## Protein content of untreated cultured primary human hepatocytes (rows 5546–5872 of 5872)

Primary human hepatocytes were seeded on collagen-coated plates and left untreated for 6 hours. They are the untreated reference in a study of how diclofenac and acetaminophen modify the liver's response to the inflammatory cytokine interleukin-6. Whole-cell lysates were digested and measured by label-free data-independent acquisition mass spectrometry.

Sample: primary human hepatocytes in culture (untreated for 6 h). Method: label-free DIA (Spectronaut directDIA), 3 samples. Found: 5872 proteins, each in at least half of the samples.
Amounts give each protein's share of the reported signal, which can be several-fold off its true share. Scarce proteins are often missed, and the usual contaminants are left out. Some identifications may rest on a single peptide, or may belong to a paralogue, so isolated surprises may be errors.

* Phosphatidylinositol 3,4,5-trisphosphate 3-phosphatase and dual-specificity protein phosphatase PTEN (PTEN) | 1.5 ppm
* Apolipoprotein L6 (APOL6) | 1.5 ppm
* GPALPP motifs-containing protein 1 (GPALPP1) | 1.5 ppm
* SAGA-associated factor 29 (SGF29) | 1.5 ppm
* Nuclease EXOG, mitochondrial (EXOG) | 1.5 ppm
* Glycoprotein-N-acetylgalactosamine 3-beta-galactosyltransferase 1 (C1GALT1) | 1.5 ppm
* D-glucuronyl C5-epimerase (GLCE) | 1.5 ppm
* Glycerol-3-phosphate dehydrogenase 1-like protein (GPD1L) | 1.5 ppm
* Putative dehydrogenase/reductase SDR family member 4-like 1 (DHRS4L1) | 1.5 ppm
* Ninjurin-1 (NINJ1) | 1.5 ppm
* Autophagy-related protein 9A (ATG9A) | 1.5 ppm
* Leucine-rich repeat-containing protein 14 (LRRC14) | 1.5 ppm
* Telomeric repeat-binding factor 2 (TERF2) | 1.5 ppm
* 14-3-3 protein sigma (SFN) | 1.5 ppm
* Phostensin (PPP1R18) | 1.5 ppm
* Complement C1q subcomponent subunit C (C1QC) | 1.5 ppm
* Tumor necrosis factor receptor superfamily member 10B (TNFRSF10B) | 1.5 ppm
* Nuclear factor of activated T-cells, cytoplasmic 2 (NFATC2) | 1.5 ppm
* E3 ubiquitin-protein ligase MIB1 (MIB1) | 1.5 ppm
* Nuclear receptor corepressor 1 (NCOR1) | 1.5 ppm
* Non-histone chromosomal protein HMG-14 (HMGN1) | 1.5 ppm
* AP-3 complex subunit sigma-2 (AP3S2) | 1.5 ppm
* Cyanocobalamin reductase / alkylcobalamin dealkylase (MMACHC) | 1.5 ppm
* Protein Shroom2 (SHROOM2) | 1.5 ppm
* C1GALT1-specific chaperone 1 (C1GALT1C1) | 1.4 ppm
* Zinc finger protein 511 (ZNF511) | 1.4 ppm
* CKLF-like MARVEL transmembrane domain-containing protein 6 (CMTM6) | 1.4 ppm
* Zinc finger protein 281 (ZNF281) | 1.4 ppm
* PH-interacting protein (PHIP) | 1.4 ppm
* Rho GTPase-activating protein 5 (ARHGAP5) | 1.4 ppm
* Ankyrin-2 (ANK2) | 1.4 ppm
* Inositol hexakisphosphate kinase 1 (IP6K1) | 1.4 ppm
* Kelch domain-containing protein 4 (KLHDC4) | 1.4 ppm
* ADP-ribosylation factor-like protein 15 (ARL15) | 1.4 ppm
* Ubiquitin carboxyl-terminal hydrolase 12 (USP12/USP46) | 1.4 ppm
* Transmembrane protein with metallophosphoesterase domain (TMPPE) | 1.4 ppm
* F-box/LRR-repeat protein 20 (FBXL20) | 1.4 ppm
* Transmembrane protein 141 (TMEM141) | 1.4 ppm
* Folliculin (FLCN) | 1.4 ppm
* DnaJ homolog subfamily C member 21 (DNAJC21) | 1.4 ppm
* Mediator of RNA polymerase II transcription subunit 27 (MED27) | 1.4 ppm
* Interferon-related developmental regulator 1 (IFRD1) | 1.4 ppm
* tRNA (adenine(58)-N(1))-methyltransferase catalytic subunit TRMT61A (TRMT61A) | 1.4 ppm
* Mitochondrial 2-oxodicarboxylate carrier (SLC25A21) | 1.4 ppm
* SURP and G-patch domain-containing protein 1 (SUGP1) | 1.4 ppm
* Programmed cell death protein 2 (PDCD2) | 1.4 ppm
* General transcription factor IIE subunit 1 (GTF2E1) | 1.4 ppm
* Helicase-like transcription factor (HLTF) | 1.4 ppm
* Actin-related protein 5 (ACTR5) | 1.4 ppm
* E3 ubiquitin-protein ligase NHLRC1 (NHLRC1) | 1.4 ppm
* ATP-dependent RNA helicase DHX58 (DHX58) | 1.3 ppm
* Polyhomeotic-like protein 3 (PHC3) | 1.3 ppm
* ESF1 homolog (ESF1) | 1.3 ppm
* TELO2-interacting protein 2 (TTI2) | 1.3 ppm
* Metallothionein-1A (MT1A) | 1.3 ppm
* Retinal guanylyl cyclase 2 (GUCY2F) | 1.3 ppm
* RWD domain-containing protein 1 (RWDD1) | 1.3 ppm
* Vacuolar protein sorting-associated protein 41 homolog (VPS41) | 1.3 ppm
* Probable E3 ubiquitin-protein ligase HERC6 (HERC6) | 1.3 ppm
* RCC1 domain-containing protein 1 (RCCD1) | 1.3 ppm
* Dymeclin (DYM) | 1.3 ppm
* tRNA-specific adenosine deaminase 2 (ADAT2) | 1.3 ppm, seen in 2 of 3
* T-cell immunomodulatory protein (ITFG1) | 1.3 ppm
* Tumor necrosis factor alpha-induced protein 3 (TNFAIP3) | 1.3 ppm
* Eukaryotic translation initiation factor 4 gamma 3 (EIF4G3) | 1.3 ppm
* Volume-regulated anion channel subunit LRRC8E (LRRC8E) | 1.3 ppm
* CCR4-NOT transcription complex subunit 6-like (CNOT6L/CNOT6) | 1.3 ppm
* WD repeat-containing protein 7 (WDR7) | 1.3 ppm
* Mitogen-activated protein kinase 9 (MAPK9) | 1.3 ppm
* Dedicator of cytokinesis protein 1 (DOCK1) | 1.3 ppm
* Transcription initiation factor TFIID subunit 10 (TAF10) | 1.3 ppm
* Uncharacterized bromodomain-containing protein 10 (BRD10) | 1.3 ppm
* Protein FAM210B, mitochondrial (FAM210B) | 1.3 ppm
* Pre-mRNA cleavage complex 2 protein Pcf11 (PCF11) | 1.3 ppm
* Max-like protein X (MLX) | 1.3 ppm
* DNA-directed RNA polymerase III subunit RPC1 (POLR3A) | 1.3 ppm
* MAP kinase-activated protein kinase 3 (MAPKAPK3) | 1.3 ppm
* Nucleoredoxin (NXN) | 1.3 ppm
* Integrator complex subunit 10 (INTS10) | 1.2 ppm
* Single-strand selective monofunctional uracil DNA glycosylase (SMUG1) | 1.2 ppm
* Protein CEBPZOS (CEBPZOS) | 1.2 ppm
* Ribosomal protein S6 kinase beta-2 (RPS6KB2) | 1.2 ppm
* Trafficking protein particle complex subunit 10 (TRAPPC10) | 1.2 ppm
* Obscurin-like protein 1 (OBSL1) | 1.2 ppm
* Biogenesis of lysosome-related organelles complex 1 subunit 6 (BLOC1S6) | 1.2 ppm, seen in 2 of 3
* Peroxisomal biogenesis factor 19 (PEX19) | 1.2 ppm
* Immunoglobulin heavy constant mu (IGHM) | 1.2 ppm
* Dolichyl pyrophosphate Man9GlcNAc2 alpha-1,3-glucosyltransferase (ALG6) | 1.2 ppm, seen in 2 of 3
* TBC1 domain family member 10B (TBC1D10B) | 1.2 ppm
* Transcription initiation factor TFIID subunit 8 (TAF8) | 1.2 ppm
* Nuclear exosome regulator NRDE2 (NRDE2) | 1.2 ppm
* Segment polarity protein dishevelled homolog DVL-1 (DVL1/DVL1P1) | 1.2 ppm
* Pre-mRNA-splicing factor SPF27 (BCAS2) | 1.2 ppm
* DNA-directed RNA polymerase II subunit RPB4 (POLR2D) | 1.2 ppm
* Snurportin-1 (SNUPN) | 1.2 ppm
* ATPase family gene 2 protein homolog A (AFG2A) | 1.2 ppm
* Zinc finger protein 544 (ZNF544) | 1.2 ppm
* Nucleoporin NUP42 (NUP42) | 1.2 ppm
* POU domain, class 2, transcription factor 1 (POU2F1) | 1.2 ppm
* Carnosine N-methyltransferase (CARNMT1) | 1.2 ppm
* Asparagine synthetase domain-containing protein 1 (ASNSD1) | 1.2 ppm
* E3 ubiquitin-protein ligase DZIP3 (DZIP3) | 1.2 ppm
* Nuclear transcription factor Y subunit alpha (NFYA) | 1.2 ppm
* Major facilitator superfamily domain-containing protein 8 (MFSD8) | 1.2 ppm
* Sorting nexin-15 (SNX15) | 1.2 ppm
* EGF domain-specific O-linked N-acetylglucosamine transferase (EOGT) | 1.1 ppm
* Scavenger receptor class A member 3 (SCARA3) | 1.1 ppm, seen in 2 of 3
* Colorectal mutant cancer protein (MCC) | 1.1 ppm
* Deoxyhypusine hydroxylase (DOHH) | 1.1 ppm, seen in 2 of 3
* Ribonucleoprotein PTB-binding 1 (RAVER1) | 1.1 ppm
* Ufm1-specific protease 1 (UFSP1) | 1.1 ppm
* THAP domain-containing protein 11 (THAP11) | 1.1 ppm
* Ankyrin repeat domain-containing protein 31 (ANKRD31) | 1.1 ppm
* Glomulin (GLMN) | 1.1 ppm
* HLA class II histocompatibility antigen, DP alpha 1 chain (HLA-DPA1) | 1.1 ppm
* Mesoderm induction early response protein 1 (MIER1) | 1.1 ppm
* Ethanolamine kinase 1 (ETNK1) | 1.1 ppm
* H/ACA ribonucleoprotein complex non-core subunit NAF1 (NAF1) | 1.1 ppm
* Semaphorin-4B (SEMA4B) | 1.1 ppm
* Integrator complex subunit 2 (INTS2) | 1.1 ppm
* Sorting nexin-33 (SNX33) | 1.1 ppm
* Serine/threonine-protein kinase N1 (PKN1) | 1.1 ppm
* Agrin (AGRN) | 1.1 ppm
* Uroporphyrinogen-III synthase (Mgu) | 1.1 ppm
* Ankyrin repeat and SAM domain-containing protein 1A (ANKS1A) | 1.1 ppm
* Neurabin-2 (PPP1R9B) | 1.1 ppm
* Protein-lysine N-methyltransferase EEF2KMT (EEF2KMT) | 1.1 ppm
* Rhophilin-2 (RHPN2) | 1.1 ppm
* Acyl-CoA-binding domain-containing protein 6 (ACBD6) | 1.1 ppm
* Zinc fingers and homeoboxes protein 3 (ZHX3) | 1.1 ppm
* AT-rich interactive domain-containing protein 1A (ARID1A) | 1.1 ppm
* Polyphosphoinositide phosphatase (FIG4) | 1 ppm
* Protein CASC3 (CASC3) | 1 ppm
* Prostamide/prostaglandin F synthase (PRXL2B) | 1 ppm
* Selenoprotein H (SELENOH) | 1 ppm
* EH domain-containing protein 2 (EHD2) | 1 ppm
* Zinc finger and BTB domain-containing protein 21 (ZBTB21) | 1 ppm
* Solute carrier family 2, facilitated glucose transporter member 4 (SLC2A4) | 1 ppm
* Mediator of RNA polymerase II transcription subunit 12 (MED12) | 1 ppm
* Sterile alpha motif domain-containing protein 9 (SAMD9) | 1 ppm
* Adhesion G protein-coupled receptor L2 (ADGRL2) | 1 ppm
* Myelin protein zero-like protein 2 (MPZL2) | 1 ppm
* Electrogenic aspartate/glutamate antiporter SLC25A12, mitochondrial (SLC25A12) | 1 ppm
* Microtubule-associated protein 1 light chain 3 alpha (MAP1LC3A) | 1 ppm
* Methyl-CpG-binding domain protein 3 (MBD3) | 1 ppm
* Triadin (TRDN) | 1 ppm
* Aprataxin (APTX) | 0.99 ppm
* RING finger and SPRY domain-containing protein 1 (RSPRY1) | 0.99 ppm
* Calcium-dependent secretion activator 2 (CADPS2) | 0.98 ppm
* Renin receptor (ATP6AP2) | 0.98 ppm
* Bridge-like lipid transfer protein family member 3B (BLTP3B) | 0.98 ppm
* Lactadherin (MFGE8) | 0.96 ppm, seen in 2 of 3
* Ribosomal biogenesis factor (RBIS) | 0.96 ppm
* Phosphatidylserine synthase 2 (PTDSS2) | 0.96 ppm
* Growth factor receptor-bound protein 10 (GRB10) | 0.96 ppm
* Protein phosphatase inhibitor 2 (PPP1R2/PPP1R2B) | 0.95 ppm
* Ankyrin repeat domain-containing protein 16 (ANKRD16) | 0.94 ppm
* DNA fragmentation factor subunit beta (DFFB) | 0.93 ppm
* MSL complex subunit 3 (MSL3) | 0.93 ppm
* Protein phosphatase PTC7 homolog (PPTC7) | 0.93 ppm
* E3 ubiquitin-protein ligase HERC2 (HERC2) | 0.93 ppm
* Zinc finger TRAF-type-containing protein 1 (ZFTRAF1) | 0.93 ppm
* Transducin-like enhancer protein 3 (TLE3) | 0.92 ppm
* Mediator of RNA polymerase II transcription subunit 4 (MED4) | 0.92 ppm
* G-protein coupled receptor-associated sorting protein 1 (GPRASP1) | 0.92 ppm
* Olfactory receptor 6C74 (OR6C74) | 0.92 ppm
* Mitochondrial assembly of ribosomal large subunit protein 1 (MALSU1) | 0.92 ppm
* SWI/SNF-related matrix-associated actin-dependent regulator of chromatin subfamily A containing DEAD/H box 1 (SMARCAD1) | 0.92 ppm
* Mediator of DNA damage checkpoint protein 1 (MDC1) | 0.91 ppm
* Rho-related GTP-binding protein Rho6 (RND1) | 0.91 ppm, seen in 2 of 3
* Ankyrin repeat domain-containing protein 13A (ANKRD13A) | 0.91 ppm
* Catenin alpha-3 (CTNNA3) | 0.9 ppm
* Fibroblast growth factor 8 (FGF8) | 0.9 ppm
* Methyl-CpG-binding domain protein 4 (MBD4) | 0.9 ppm
* Prefoldin subunit 5 (PFDN5) | 0.9 ppm
* Rho GTPase-activating protein 8 (ARHGAP8) | 0.89 ppm
* Phosphatidylinositol 4-kinase beta (PI4KB) | 0.89 ppm
* Dual specificity protein kinase CLK3 (CLK3) | 0.89 ppm
* [F-actin]-monooxygenase MICAL3 (MICAL3) | 0.89 ppm
* Remodeling and spacing factor 1 (RSF1) | 0.88 ppm
* PTB-containing, cubilin and LRP1-interacting protein (PID1) | 0.88 ppm
* Protein zyg-11 homolog B (ZYG11B) | 0.88 ppm
* Serine/threonine-protein kinase 16 (STK16) | 0.88 ppm
* Inositol 1,4,5-trisphosphate receptor-interacting protein-like 2 (ITPRIPL2) | 0.87 ppm
* Serine/threonine-protein kinase ULK1 (ULK1) | 0.87 ppm
* von Willebrand factor (VWF) | 0.87 ppm
* Protrudin (ZFYVE27) | 0.87 ppm
* Homeodomain-interacting protein kinase 4 (HIPK4) | 0.87 ppm
* Integrator complex subunit 11 (INTS11) | 0.85 ppm
* AT-rich interactive domain-containing protein 2 (ARID2) | 0.85 ppm
* F-box only protein 38 (FBXO38) | 0.85 ppm
* Palmitoyltransferase ZDHHC5 (ZDHHC5) | 0.84 ppm
* Anaphase-promoting complex subunit 4 (ANAPC4) | 0.83 ppm
* G patch domain-containing protein 8 (GPATCH8) | 0.83 ppm
* Protein Smaug homolog 2 (SAMD4B) | 0.82 ppm
* N-lysine methyltransferase SMYD2 (SMYD2) | 0.82 ppm
* GMP reductase 1 (GMPR) | 0.82 ppm
* ATP-dependent RNA helicase DDX55 (DDX55) | 0.82 ppm
* TRAF2 and NCK-interacting protein kinase (TNIK) | 0.81 ppm
* Protein strawberry notch homolog 1 (SBNO1) | 0.81 ppm, seen in 2 of 3
* Centrosomal protein of 170 kDa (CEP170) | 0.81 ppm
* Protein preY, mitochondrial (PYURF) | 0.8 ppm
* Transcription factor JunB (JUNB) | 0.79 ppm, seen in 2 of 3
* DDB1- and CUL4-associated factor 6 (DCAF6) | 0.78 ppm
* p53 and DNA damage-regulated protein 1 (PDRG1) | 0.78 ppm
* Mixed lineage kinase domain-like protein (MLKL) | 0.78 ppm
* Transmembrane protein 161A (TMEM161A) | 0.77 ppm
* DNA-directed RNA polymerase III subunit RPC5 (POLR3E) | 0.77 ppm
* DNA (cytosine-5)-methyltransferase 1 (DNMT1) | 0.77 ppm
* Tyrosyl-DNA phosphodiesterase 1 (TDP1) | 0.77 ppm
* Membrane protein FAM174A (FAM174A) | 0.76 ppm
* Pogo transposable element with ZNF domain (POGZ) | 0.76 ppm
* Ubiquitin-conjugating enzyme E2 E2 (UBE2E2) | 0.74 ppm
* DNA-binding protein REPIN1 (REPIN1) | 0.74 ppm
* TRAF-type zinc finger domain-containing protein 1 (TRAFD1) | 0.72 ppm
* Maestro heat-like repeat-containing protein family member 1 (MROH1) | 0.72 ppm
* Apoptotic protease-activating factor 1 (APAF1) | 0.72 ppm
* Receptor-interacting serine/threonine-protein kinase 4 (RIPK4) | 0.72 ppm, seen in 2 of 3
* RPA-interacting protein (RPAIN) | 0.71 ppm
* Protein FAM13A (FAM13A) | 0.7 ppm
* Eukaryotic translation initiation factor 2-alpha kinase 3 (EIF2AK3) | 0.7 ppm
* Forkhead box protein P1 (FOXP1) | 0.69 ppm
* Neurocalcin-delta (NCALD) | 0.69 ppm
* Zinc finger protein 487 (ZNF487) | 0.68 ppm
* Triple functional domain protein (TRIO) | 0.68 ppm
* Prefoldin subunit 1 (PFDN1) | 0.67 ppm
* Protein S100-A8 (S100A8) | 0.67 ppm
* Nuclear nucleic acid-binding protein C1D (C1D) | 0.67 ppm
* Nuclear protein 1 (NUPR1) | 0.67 ppm
* Fatty acid desaturase 3 (FADS3) | 0.66 ppm
* Endoribonuclease ZC3H12A (ZC3H12A) | 0.66 ppm
* Cyclic AMP-responsive element-binding protein 3-like protein 3 (CREB3L3) | 0.66 ppm, seen in 2 of 3
* RANBP2-like and GRIP domain-containing protein 1 (RGPD1/RGPD2) | 0.65 ppm, seen in 2 of 3
* Transmembrane and coiled-coil domain-containing protein 6 (TMCO6) | 0.65 ppm
* PHD finger protein 6 (PHF6) | 0.65 ppm
* Transcriptional adapter 2-beta (TADA2B) | 0.65 ppm
* Olfactory receptor 10G9 (OR10G9) | 0.64 ppm
* Kinesin-like protein KIF3B (KIF3B) | 0.64 ppm
* Rho guanine nucleotide exchange factor 17 (ARHGEF17) | 0.63 ppm
* Vesicle transport protein SFT2B (SFT2D2) | 0.63 ppm
* tRNA (guanine(37)-N(1))-methyltransferase (TRMT5) | 0.63 ppm
* Uncharacterized protein C6orf136 (C6orf136) | 0.63 ppm
* DnaJ homolog subfamily C member 5 (DNAJC5) | 0.61 ppm
* C-type lectin domain family 2 member B (CLEC2B) | 0.61 ppm
* Cysteine protease ATG4C (ATG4C) | 0.6 ppm
* Transcription factor Sp3 (SP3) | 0.6 ppm
* Dynein axonemal assembly factor 10 (DNAAF10) | 0.6 ppm
* GATOR1 complex protein NPRL3 (NPRL3) | 0.59 ppm, seen in 2 of 3
* Zinc finger protein 512 (ZNF512) | 0.58 ppm, seen in 2 of 3
* Transcription initiation factor TFIID subunit 6 (TAF6) | 0.56 ppm
* Histone-lysine N-methyltransferase SETD1A (SETD1A) | 0.56 ppm
* Protein bicaudal D homolog 2 (BICD2) | 0.55 ppm
* Centrosomal protein of 63 kDa (CEP63) | 0.55 ppm
* Serine/threonine-protein kinase D2 (PRKD2) | 0.54 ppm, seen in 2 of 3
* Cytoplasmic dynein 2 heavy chain 1 (DYNC2H1) | 0.54 ppm, seen in 2 of 3
* F-box/WD repeat-containing protein 2 (FBXW2) | 0.54 ppm
* Ferroportin (SLC40A1) | 0.54 ppm
* Small integral membrane protein 11 (SMIM11) | 0.54 ppm
* ARF GTPase-activating protein GIT1 (GIT1) | 0.54 ppm
* Nuclear receptor coactivator 7 (NCOA7) | 0.53 ppm
* D-aminoacyl-tRNA deacylase 2 (DTD2) | 0.53 ppm
* Pantothenate kinase 1 (PANK1) | 0.53 ppm
* LYR motif-containing protein 1 (LYRM1) | 0.52 ppm
* Ras GTPase-activating protein 2 (RASA2) | 0.51 ppm, seen in 2 of 3
* Tetraspanin-31 (TSPAN31) | 0.51 ppm
* Ubiquitin carboxyl-terminal hydrolase 22 (USP22) | 0.51 ppm
* FHF complex subunit HOOK-interacting protein 2B (FHIP2B) | 0.5 ppm
* Dead end protein homolog 1 (DND1) | 0.49 ppm, seen in 2 of 3
* SWI/SNF-related matrix-associated actin-dependent regulator of chromatin subfamily D member 1 (SMARCD1) | 0.49 ppm
* Probable ATP-dependent RNA helicase DDX10 (DDX10) | 0.48 ppm
* WAS protein family homolog 6 (WASH6P) | 0.48 ppm
* Spermine oxidase (SMOX) | 0.48 ppm, seen in 2 of 3
* Ras-related GTP-binding protein D (RRAGD) | 0.47 ppm
* Junction-mediating and -regulatory protein (JMY) | 0.47 ppm
* Protein MANBAL (MANBAL) | 0.46 ppm
* Salivary acidic proline-rich phosphoprotein 1/2 (PRH1) | 0.46 ppm, seen in 2 of 3
* Endosomal/lysosomal proton channel TMEM175 (TMEM175) | 0.46 ppm
* Tyrosine-protein kinase ABL1 (ABL1) | 0.46 ppm, seen in 2 of 3
* Leucine-rich repeat and calponin homology domain-containing protein 4 (LRCH4) | 0.46 ppm
* Leupaxin (LPXN) | 0.46 ppm
* Disintegrin and metalloproteinase domain-containing protein 9 (ADAM9) | 0.44 ppm
* Plakophilin-3 (PKP3) | 0.44 ppm
* Zinc transporter ZIP9 (SLC39A9) | 0.42 ppm
* E3 ubiquitin-protein ligase RNF181 (RNF181) | 0.42 ppm
* TSC22 domain family protein 2 (TSC22D2) | 0.42 ppm
* Piezo-type mechanosensitive ion channel component 1 (PIEZO1) | 0.41 ppm, seen in 2 of 3
* PAT complex subunit Asterix (WDR83OS) | 0.4 ppm
* Copper-transporting ATPase 2 (ATP7B) | 0.39 ppm
* Caveolin-2 (CAV2) | 0.39 ppm
* Transcription regulator protein BACH1 (BACH1) | 0.39 ppm
* Metal-response element-binding transcription factor 2 (MTF2) | 0.39 ppm
* Serine/threonine-protein kinase Sgk2 (SGK2) | 0.38 ppm
* F-box only protein 30 (FBXO30) | 0.37 ppm
* Protein S100-A9 (S100A9) | 0.37 ppm
* Heat shock protein beta-6 (HSPB6) | 0.37 ppm
* Zinc finger protein 831 (ZNF831) | 0.37 ppm
* Collagen alpha-3(VI) chain (COL6A3) | 0.35 ppm
* Sentrin-specific protease 1 (SENP1) | 0.34 ppm
* TNF receptor-associated factor 2 (TRAF2) | 0.33 ppm
* Myc-associated zinc finger protein (MAZ) | 0.33 ppm
* Spartin (SPART) | 0.32 ppm
* Putative uncharacterized protein encoded by LINC00167 (PRDM10-DT) | 0.32 ppm, seen in 2 of 3
* Ena/VASP-like protein (EVL) | 0.31 ppm
* Secreted phosphoprotein 24 (SPP2) | 0.31 ppm
* ATP-binding cassette sub-family C member 8 (ABCC8) | 0.3 ppm
* Transcription factor ETV6 (ETV6) | 0.29 ppm
* Serine/threonine-protein kinase tousled-like 1 (TLK1) | 0.28 ppm
* Zinc finger and SCAN domain-containing protein 18 (ZSCAN18) | 0.28 ppm
* Transcriptional regulator ATRX (ATRX) | 0.27 ppm
* Solute carrier family 41 member 2 (SLC41A2) | 0.26 ppm
* Filamin A-interacting protein 1-like (FILIP1L) | 0.25 ppm
* ER degradation-enhancing alpha-mannosidase-like protein 1 (EDEM1) | 0.24 ppm
* Diphthine--ammonia ligase (DPH6) | 0.24 ppm, seen in 2 of 3
* Intraflagellar transport protein 70A (IFT70A/IFT70B) | 0.23 ppm
* Major facilitator superfamily domain-containing protein 9 (MFSD9) | 0.23 ppm
* BTB/POZ domain-containing adapter for CUL3-mediated RhoA degradation protein 3 (KCTD10) | 0.22 ppm
* Immunoglobulin heavy constant gamma 4 (IGHG4) | 0.21 ppm
* Bisphosphoglycerate mutase (BPGM) | 0.21 ppm, seen in 2 of 3
* HMG domain-containing protein 4 (HMGXB4) | 0.21 ppm
* Biotin--protein ligase (HLCS) | 0.21 ppm
* THO complex subunit 7 (THOC7) | 0.15 ppm, seen in 2 of 3
* Ubiquinol-cytochrome c reductase complex assembly factor 6 (UQCC6) | 0.092 ppm
* F-box/LRR-repeat protein 15 (FBXL15) | 0.09 ppm, seen in 2 of 3
* Protein BANP (BANP) | 0.082 ppm, seen in 2 of 3
* Ubiquitin carboxyl-terminal hydrolase 26 (USP26) | 0.04 ppm, seen in 2 of 3
* Zinc finger protein 528 (ZNF528/ZNF841/ZNF502) | 0.035 ppm
* Synaptonemal complex protein 2-like (SYCP2L) | 0.00027 ppm, seen in 2 of 3